Salmo salar LOC106605344 – Uncharacterized protein LOC106605344 isoform X1 [A0A1S3RVM4]

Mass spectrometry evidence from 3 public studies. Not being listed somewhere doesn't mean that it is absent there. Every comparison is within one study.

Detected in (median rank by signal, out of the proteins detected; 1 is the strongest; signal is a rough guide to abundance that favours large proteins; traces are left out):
- blood serum — no. 51 of 440 (1 study)
- blood plasma — no. 96 of 370 (1 study)
- pituitary gland — no. 3600 of 9400 (1 study)
- optic tectum — no. 4900 of 9400 (1 study)